== Gallus gallus TPM1 – Tropomyosin alpha-1 chain [P04268] ==

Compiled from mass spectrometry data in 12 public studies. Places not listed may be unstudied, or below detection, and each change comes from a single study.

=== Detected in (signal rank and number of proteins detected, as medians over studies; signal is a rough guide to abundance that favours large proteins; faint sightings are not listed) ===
- embryonic fibroblasts [#11 of 2300 (1 study)]
- breast muscle [#7 of 840 (2 studies, 4 to 10)]
- chondrogenic micromass culture [#80 of 5900 (1 study)]
- brain [#100 of 6300 (1 study)]
- liver [#280 of 5300 (1 study)]
- midbrain [#400 of 5800 (1 study)]
- DF-1 cells (Gallus gallus with Infectious bursal disease virus) [#560 of 2900 (1 study)]
- DF-1 cells [#700 of 2800 (1 study)]
- bursa of Fabricius (Gallus gallus with Reticuloendotheliosis virus) [#1600 of 5600 (1 study)]
- DT40 cells [#2900 of 6100 (1 study)]

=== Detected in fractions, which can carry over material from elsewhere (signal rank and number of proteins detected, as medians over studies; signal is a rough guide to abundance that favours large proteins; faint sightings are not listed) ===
- pectoralis major muscle, sarcoplasmic reticulum [#76 of 1700 (1 study)]

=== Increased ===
- day 15 vs day 1 of chondrogenic culture, in chondrogenic micromass cultures from chicken embryonic limb bud chondroprogenitor cells: 2.6x (n=3)
- day 6 vs day 1 of chondrogenic culture, in chondrogenic micromass cultures from chicken embryonic limb bud chondroprogenitor cells: 1.6x (n=3)

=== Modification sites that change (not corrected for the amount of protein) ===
- S252 phosphorylation (A0A452J839): 4 h incubation at 37.8 °C vs diapause, in chicken embryos (blastoderm): 1.6x lower (n=3)